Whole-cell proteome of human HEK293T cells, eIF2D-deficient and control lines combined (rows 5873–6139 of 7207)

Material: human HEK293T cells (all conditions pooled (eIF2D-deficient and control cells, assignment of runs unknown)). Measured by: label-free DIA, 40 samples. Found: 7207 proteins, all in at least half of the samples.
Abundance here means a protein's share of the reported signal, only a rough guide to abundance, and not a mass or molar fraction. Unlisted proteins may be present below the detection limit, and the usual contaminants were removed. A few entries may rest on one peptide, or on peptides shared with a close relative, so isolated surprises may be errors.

rank,gene name,name,amount (ppm)
5873,H1-0,Histone H1.0,6.3
5874,SPICE1,Spindle and centriole-associated protein 1,6.3
5875,WDTC1,WD and tetratricopeptide repeats protein 1,6.3
5876,ZFP91,E3 ubiquitin-protein ligase ZFP91,6.3
5877,SIPA1L3,Signal-induced proliferation-associated 1-like protein 3,6.3
5878,ARVCF,Splicing regulator ARVCF,6.3
5879,LYPLA2,Acyl-protein thioesterase 2,6.3
5880,ARRDC1,Arrestin domain-containing protein 1,6.3
5881,GNG12,Guanine nucleotide-binding protein G(I)/G(S)/G(O) subunit gamma-12,6.3
5882,PPTC7,Protein phosphatase PTC7 homolog,6.2
5883,CALCOCO2,Calcium-binding and coiled-coil domain-containing protein 2,6.2
5884,INTS12,Integrator complex subunit 12,6.2
5885,BBS7,BBSome complex member BBS7,6.2
5886,NES,Nestin,6.2
5887,MND1,Meiotic nuclear division protein 1 homolog,6.2
5888,LPCAT2,Lysophosphatidylcholine acyltransferase 2,6.2
5889,TATDN3,Deoxyribonuclease TATDN3,6.2
5890,HOXC11,Homeobox protein Hox-C11,6.2
5891,PYROXD1,Pyridine nucleotide-disulfide oxidoreductase domain-containing protein 1,6.2
5892,HAUS1,HAUS augmin-like complex subunit 1,6.2
5893,PDCD7,Programmed cell death protein 7,6.2
5894,RBM23,Probable RNA-binding protein 23,6.2
5895,KIF5A,Kinesin heavy chain isoform 5A,6.2
5896,PI4KB,Phosphatidylinositol 4-kinase beta,6.2
5897,PHKA2,"Phosphorylase b kinase regulatory subunit alpha, liver isoform",6.1
5898,SPATS2L,SPATS2-like protein,6.1
5899,Mgu,Uroporphyrinogen-III synthase,6.1
5900,DNLZ,DNL-type zinc finger protein,6.1
5901,TTPAL,Alpha-tocopherol transfer protein-like,6.1
5902,GPS2,G protein pathway suppressor 2,6.1
5903,SCO1,"Protein SCO1 homolog, mitochondrial",6.1
5904,REEP2,Receptor expression-enhancing protein 2,6.1
5905,TRIM4,E3 ubiquitin-protein ligase TRIM4,6.1
5906,ANK2,Ankyrin-2,6.1
5907,ERGIC2,Endoplasmic reticulum-Golgi intermediate compartment protein 2,6.1
5908,CEP44,Centrosomal protein of 44 kDa,6.1
5909,RAB3B,Ras-related protein Rab-3B,6.1
5910,KCTD3,BTB/POZ domain-containing protein KCTD3,6.1
5911,CCDC25,Coiled-coil domain-containing protein 25,6.1
5912,LIN37,Protein lin-37 homolog,6.1
5913,RECQL4,ATP-dependent DNA helicase Q4,6.1
5914,CEP192,Centrosomal protein of 192 kDa,6.1
5915,C9orf72,Guanine nucleotide exchange factor C9orf72,6.1
5916,CLDN12,Claudin-12,6
5917,IAH1,Isoamyl acetate-hydrolyzing esterase 1 homolog,6
5918,SIPA1,Signal-induced proliferation-associated protein 1,6
5919,JARID2,Protein Jumonji,6
5920,SENP7,Sentrin-specific protease 7,6
5921,SEPTIN10,Septin-10,6
5922,CD151,CD151 antigen,6
5923,ARSB,Arylsulfatase B,6
5924,DNM1,Dynamin-1,6
5925,USP54,Ubiquitin carboxyl-terminal hydrolase 54,6
5926,NHSL3,NHS-like protein 3,6
5927,TRAPPC9,Trafficking protein particle complex subunit 9,6
5928,SIX4,Homeobox protein SIX4,6
5929,ACSF2,"Medium-chain acyl-CoA ligase ACSF2, mitochondrial",6
5930,TRDMT1,tRNA (cytosine(38)-C(5))-methyltransferase,6
5931,DYNLL1,"Dynein light chain 1, cytoplasmic",6
5932,AP1G2,AP-1 complex subunit gamma-like 2,6
5933,ARNT,Aryl hydrocarbon receptor nuclear translocator,6
5934,XPR1,Solute carrier family 53 member 1,6
5935,COQ8B,"Atypical kinase COQ8B, mitochondrial",6
5936,ZHX3/ZHX2,Zinc fingers and homeoboxes protein 3,5.9
5937,PLCL2,Inactive phospholipase C-like protein 2,5.9
5938,ODF2,Outer dense fiber protein 2,5.9
5939,SUOX,"Sulfite oxidase, mitochondrial",5.9
5940,TEX2,Testis-expressed protein 2,5.9
5941,TNFAIP8,Tumor necrosis factor alpha-induced protein 8,5.9
5942,ACSS2,"Acetyl-coenzyme A synthetase, cytoplasmic",5.9
5943,LZTS2,Leucine zipper putative tumor suppressor 2,5.9
5944,PTER,N-acetyltaurine hydrolase,5.9
5945,SCLY,Selenocysteine lyase,5.9
5946,PPP6R2,Serine/threonine-protein phosphatase 6 regulatory subunit 2,5.9
5947,ALG9,"Alpha-1,2-mannosyltransferase ALG9",5.9
5948,MKS1,Tectonic-like complex member MKS1,5.9
5949,CSGALNACT2,Chondroitin sulfate N-acetylgalactosaminyltransferase 2,5.9
5950,SCAI,Protein SCAI,5.8
5951,RFX5,DNA-binding protein RFX5,5.8
5952,AGGF1,Angiogenic factor with G patch and FHA domains 1,5.8
5953,TMEM184B,Transmembrane protein 184B,5.8
5954,FAM204A,Protein FAM204A,5.8
5955,CENPL,Centromere protein L,5.8
5956,MMACHC,Cyanocobalamin reductase / alkylcobalamin dealkylase,5.8
5957,AFTPH,Aftiphilin,5.8
5958,RPS6KA5,Ribosomal protein S6 kinase alpha-5,5.8
5959,L3HYPDH,Trans-3-hydroxy-L-proline dehydratase,5.8
5960,ULK1,Serine/threonine-protein kinase ULK1,5.8
5961,ZSCAN25,Zinc finger and SCAN domain-containing protein 25,5.8
5962,NUDT15,Nucleotide triphosphate diphosphatase NUDT15,5.8
5963,VPS54,Vacuolar protein sorting-associated protein 54,5.8
5964,C11orf54,Ester hydrolase C11orf54,5.8
5965,ACD,Adrenocortical dysplasia protein homolog,5.8
5966,PLEKHA1,Pleckstrin homology domain-containing family A member 1,5.8
5967,E2F6,Transcription factor E2F6,5.8
5968,AP5M1,AP-5 complex subunit mu-1,5.8
5969,TDRD3,Tudor domain-containing protein 3,5.7
5970,SLC35C2,Solute carrier family 35 member C2,5.7
5971,PSMC3IP,Homologous-pairing protein 2 homolog,5.7
5972,PHC3,Polyhomeotic-like protein 3,5.7
5973,AIFM2,Ferroptosis suppressor protein 1,5.7
5974,PLEKHF1,Pleckstrin homology domain-containing family F member 1,5.7
5975,ACAP2,"Arf-GAP with coiled-coil, ANK repeat and PH domain-containing protein 2",5.7
5976,SPA17,Sperm surface protein Sp17,5.7
5977,ZFAND1,AN1-type zinc finger protein 1,5.7
5978,LIMD2,LIM domain-containing protein 2,5.7
5979,MTMR12,Myotubularin-related protein 12,5.7
5980,FLT4,Vascular endothelial growth factor receptor 3,5.7
5981,PAFAH2,"Platelet-activating factor acetylhydrolase 2, cytoplasmic",5.7
5982,ICE2,Little elongation complex subunit 2,5.6
5983,SAPCD2,Suppressor APC domain-containing protein 2,5.6
5984,RALGPS2,Ras-specific guanine nucleotide-releasing factor RalGPS2,5.6
5985,ATF6,Cyclic AMP-dependent transcription factor ATF-6 alpha,5.6
5986,HIRIP3,HIRA-interacting protein 3,5.6
5987,ZCRB1,Zinc finger CCHC-type and RNA-binding motif-containing protein 1,5.6
5988,KLRG2,Killer cell lectin-like receptor subfamily G member 2,5.6
5989,NMRAL1,NmrA-like family domain-containing protein 1,5.6
5990,LIN54,Protein lin-54 homolog,5.6
5991,SIL1,Nucleotide exchange factor SIL1,5.6
5992,TAP1,Antigen peptide transporter 1,5.6
5993,CDK17,Cyclin-dependent kinase 17,5.6
5994,FUT8,"Alpha-(1,6)-fucosyltransferase",5.6
5995,APOL2,Apolipoprotein L2,5.6
5996,UXS1,UDP-glucuronic acid decarboxylase 1,5.5
5997,MAP3K15,Mitogen-activated protein kinase kinase kinase 15,5.5
5998,SGPP1,Sphingosine-1-phosphate phosphatase 1,5.5
5999,CDR2,Cerebellar degeneration-related protein 2,5.5
6000,RC3H2,Roquin-2,5.5
6001,BSDC1,BSD domain-containing protein 1,5.5
6002,INTS15,Integrator complex subunit 15,5.5
6003,SUV39H1,Histone-lysine N-methyltransferase SUV39H1,5.5
6004,SYS1,Protein SYS1 homolog,5.5
6005,TGFBR1,TGF-beta receptor type-1,5.5
6006,PRKAR1B,cAMP-dependent protein kinase type I-beta regulatory subunit,5.5
6007,GGT7,Glutathione hydrolase 7,5.5
6008,SLX4,Structure-specific endonuclease subunit SLX4,5.5
6009,MTMR10,Myotubularin-related protein 10,5.5
6010,RNF168,E3 ubiquitin-protein ligase RNF168,5.5
6011,MBNL1,Muscleblind-like protein 1,5.5
6012,THEMIS2,Protein THEMIS2,5.5
6013,DNPH1,5-hydroxymethyl-dUMP N-hydrolase,5.5
6014,FBXO38,F-box only protein 38,5.5
6015,DOLK,Dolichol kinase,5.5
6016,MEX3A,RNA-binding protein MEX3A,5.5
6017,ZNF609,Zinc finger protein 609,5.5
6018,PAAT,ATPase PAAT,5.4
6019,PRR11,Proline-rich protein 11,5.4
6020,LHPP,Phospholysine phosphohistidine inorganic pyrophosphate phosphatase,5.4
6021,ANKRD11,Ankyrin repeat domain-containing protein 11,5.4
6022,PI4K2B,Phosphatidylinositol 4-kinase type 2-beta,5.4
6023,KIAA1143,Uncharacterized protein KIAA1143,5.4
6024,PTPRG,Receptor-type tyrosine-protein phosphatase gamma,5.4
6025,ZC3H8,Zinc finger CCCH domain-containing protein 8,5.4
6026,CLN3,Battenin,5.4
6027,ABTB3,Ankyrin repeat- and BTB/POZ domain-containing protein 3,5.4
6028,ZNF574,Zinc finger protein 574,5.4
6029,RASAL2,Ras GTPase-activating protein nGAP,5.4
6030,HYCC2/HYCC1,Hyccin 2,5.4
6031,ATXN1L,Ataxin-1-like,5.4
6032,AGPAT4,1-acyl-sn-glycerol-3-phosphate acyltransferase delta,5.4
6033,TATDN2,3'-5' RNA nuclease TATDN2,5.4
6034,SNAPC1,snRNA-activating protein complex subunit 1,5.4
6035,SNTA1,Alpha-1-syntrophin,5.4
6036,DGAT1,Diacylglycerol O-acyltransferase 1,5.4
6037,TRIM5,Tripartite motif-containing protein 5,5.4
6038,STK11,Serine/threonine-protein kinase STK11,5.4
6039,GSDME,Gasdermin-E,5.4
6040,MAGI1,"Membrane-associated guanylate kinase, WW and PDZ domain-containing protein 1",5.4
6041,NEXN,Nexilin,5.4
6042,TRIP4,Activating signal cointegrator 1,5.4
6043,AMMECR1L,AMMECR1-like protein,5.3
6044,SUCO,SUN domain-containing ossification factor,5.3
6045,EPC2,Enhancer of polycomb homolog 2,5.3
6046,PRKCZ,Protein kinase C zeta type,5.3
6047,PTCD2,"Pentatricopeptide repeat-containing protein 2, mitochondrial",5.3
6048,KLHDC3,Kelch domain-containing protein 3,5.3
6049,CWC25,Pre-mRNA-splicing factor CWC25 homolog,5.3
6050,DCBLD2,"Discoidin, CUB and LCCL domain-containing protein 2",5.3
6051,SH3D19,SH3 domain-containing protein 19,5.3
6052,ADCY3,Adenylate cyclase type 3,5.3
6053,DZIP3,E3 ubiquitin-protein ligase DZIP3,5.3
6054,SLC2A6,"Solute carrier family 2, facilitated glucose transporter member 6",5.3
6055,RAB11FIP5,Rab11 family-interacting protein 5,5.2
6056,FBXW9,F-box/WD repeat-containing protein 9,5.2
6057,YEATS4,YEATS domain-containing protein 4,5.2
6058,OIP5,Protein Mis18-beta,5.2
6059,OPTN,Optineurin,5.2
6060,DOCK11,Dedicator of cytokinesis protein 11,5.2
6061,FAM171A2,Protein FAM171A2,5.2
6062,DAAM1,Disheveled-associated activator of morphogenesis 1,5.2
6063,DNAJC30,"DnaJ homolog subfamily C member 30, mitochondrial",5.2
6064,METTL8,"tRNA N(3)-cytidine methyltransferase METTL8, mitochondrial",5.2
6065,PANX1,Pannexin-1,5.2
6066,AZI2,5-azacytidine-induced protein 2,5.2
6067,MTHFSD,Methenyltetrahydrofolate synthase domain-containing protein,5.2
6068,TBC1D7,TBC1 domain family member 7,5.2
6069,HS6ST2,Heparan-sulfate 6-O-sulfotransferase 2,5.2
6070,STX17,Syntaxin-17,5.2
6071,IGF1R,Insulin-like growth factor 1 receptor,5.2
6072,DPAGT1,UDP-N-acetylglucosamine--dolichyl-phosphate N-acetylglucosaminephosphotransferase,5.2
6073,MPP7,MAGUK p55 subfamily member 7,5.2
6074,CD46,Membrane cofactor protein,5.2
6075,MBTD1,MBT domain-containing protein 1,5.1
6076,ABCB1,ATP-dependent translocase ABCB1,5.1
6077,CDK16,Cyclin-dependent kinase 16,5.1
6078,PPFIA3,Liprin-alpha-3,5.1
6079,FBRSL1,Fibrosin-1-like protein,5.1
6080,MRPL55,Large ribosomal subunit protein mL55,5.1
6081,ABITRAM,Protein Abitram,5.1
6082,RGS10,Regulator of G-protein signaling 10,5.1
6083,NXT2,NTF2-related export protein 2,5.1
6084,CGNL1,Cingulin-like protein 1,5.1
6085,PHLDB3,Pleckstrin homology-like domain family B member 3,5.1
6086,ANTXR1,Anthrax toxin receptor 1,5.1
6087,PCGF1,Polycomb group RING finger protein 1,5.1
6088,GNPTG,N-acetylglucosamine-1-phosphotransferase subunit gamma,5.1
6089,PLCG2,"1-phosphatidylinositol 4,5-bisphosphate phosphodiesterase gamma-2",5.1
6090,INPP5B,"Type II inositol 1,4,5-trisphosphate 5-phosphatase",5.1
6091,ANGEL2,Protein angel homolog 2,5.1
6092,ING1,Inhibitor of growth protein 1,5.1
6093,S100PBP,S100P-binding protein,5.1
6094,DEPDC1,DEP domain-containing protein 1A,5.1
6095,RTN2,Reticulon-2,5.1
6096,TTL,Tubulin--tyrosine ligase,5.1
6097,KDELR1/KDELR2,ER lumen protein-retaining receptor 1,5.1
6098,SLC20A2,Sodium-dependent phosphate transporter 2,5.1
6099,TP53I3,Quinone oxidoreductase PIG3,5
6100,HDAC4,Histone deacetylase 4,5
6101,MTFR1L,Mitochondrial fission regulator 1-like,5
6102,PPP1R14C,Protein phosphatase 1 regulatory subunit 14C,5
6103,SLAIN2,SLAIN motif-containing protein 2,5
6104,GLS2,"Glutaminase liver isoform, mitochondrial",5
6105,PCGF5,Polycomb group RING finger protein 5,5
6106,USP30,Ubiquitin carboxyl-terminal hydrolase 30,5
6107,TAPBP,Tapasin,5
6108,CORO2A,Coronin-2A,5
6109,CPTP,Ceramide-1-phosphate transfer protein,5
6110,GP1BB,Platelet glycoprotein Ib beta chain,5
6111,ZFAND6,AN1-type zinc finger protein 6,5
6112,ZNF483,Zinc finger protein 483,5
6113,RBM45,RNA-binding protein 45,5
6114,EME1,Structure-specific endonuclease subunit EME1,5
6115,TRIM71,E3 ubiquitin-protein ligase TRIM71,5
6116,SH3BP4,SH3 domain-binding protein 4,5
6117,SERPINI1,Neuroserpin,5
6118,KLHL13,Kelch-like protein 13,4.9
6119,LRP2,Low-density lipoprotein receptor-related protein 2,4.9
6120,PXDN,Peroxidasin homolog,4.9
6121,MFSD5,Molybdate-anion transporter,4.9
6122,SLC35F6,Solute carrier family 35 member F6,4.9
6123,METTL21A,Protein N-lysine methyltransferase METTL21A,4.9
6124,GATA4,Transcription factor GATA-4,4.9
6125,BAHD1,Bromo adjacent homology domain-containing 1 protein,4.9
6126,FBN2,Fibrillin-2,4.9
6127,NFKBIE,NF-kappa-B inhibitor epsilon,4.9
6128,ELK1,ETS domain-containing protein Elk-1,4.9
6129,GARRE1,Granule associated Rac and RHOG effector protein 1,4.9
6130,ABL2,Tyrosine-protein kinase ABL2,4.9
6131,TTC16,Tetratricopeptide repeat protein 16,4.9
6132,BORCS7,BLOC-1-related complex subunit 7,4.9
6133,USP27X/USP22,Ubiquitin carboxyl-terminal hydrolase 27,4.9
6134,NR3C1,Glucocorticoid receptor,4.9
6135,DCTN5,Dynactin subunit 5,4.9
6136,YPEL5,Protein yippee-like 5,4.9
6137,TAF13,Transcription initiation factor TFIID subunit 13,4.9
6138,STARD3,StAR-related lipid transfer protein 3,4.9
6139,SAMD11,Sterile alpha motif domain-containing protein 11,4.9